MSN Moesin, Gallus gallus

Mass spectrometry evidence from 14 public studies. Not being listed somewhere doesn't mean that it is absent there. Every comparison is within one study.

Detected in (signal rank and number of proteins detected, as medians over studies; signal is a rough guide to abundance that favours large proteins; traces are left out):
- embryonic fibroblasts [rank 43 of 2300 (1 study)]
- bursa of Fabricius (Gallus gallus with Reticuloendotheliosis virus) [rank 88 of 5600 (1 study)]
- DT40 cells [rank 210 of 5100 (2 studies, 170 to 240)]
- skeletal muscle [rank 120 of 1000 (1 study)]
- brain [rank 310 of 6300 (1 study)]
- chondrogenic micromass culture [rank 320 of 5900 (1 study)]
- egg vitelline membrane [rank 48 of 120 (1 study)]
- midbrain [rank 380 of 5800 (1 study)]
- liver [rank 660 of 3300 (2 studies, 390 to 920)]
- blood plasma [rank 440 of 660 (1 study)]

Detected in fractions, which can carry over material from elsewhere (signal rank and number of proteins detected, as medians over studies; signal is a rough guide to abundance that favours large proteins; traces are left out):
- pectoralis major muscle, sarcoplasmic reticulum [rank 180 of 1700 (1 study)]
- DT40 cells, chromatin [rank 670 of 4200 (1 study)]

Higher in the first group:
- day 15 vs day 1 of chondrogenic culture [chondrogenic micromass cultures from chicken embryonic limb bud chondroprogenitor cells]: 5.4-fold (n=3)
- day 6 vs day 1 of chondrogenic culture [chondrogenic micromass cultures from chicken embryonic limb bud chondroprogenitor cells]: 2.7-fold (n=3)

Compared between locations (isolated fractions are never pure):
- migrasomes (collagen) vs cell body [Gallus gallus embryo cells]: 1.4-fold higher (n=3)

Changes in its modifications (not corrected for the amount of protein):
- S579 phosphorylation (A0A1D5NYK7): diapause (cold storage at 16 °C for about a week) vs fresh [chicken embryos (blastoderm)]: 1.3-fold higher (n=3)